# CE 26:4

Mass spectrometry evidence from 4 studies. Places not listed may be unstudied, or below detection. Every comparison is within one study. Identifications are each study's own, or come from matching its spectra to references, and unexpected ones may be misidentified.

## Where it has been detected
  A375 cells (Homo sapiens) — 1 study
  Hep3B cells (Homo sapiens) — 1 study
  adrenal gland (Mus musculus) — 1 study
  testis (Mus musculus) — 1 study
  liver (Mus musculus) — 1 study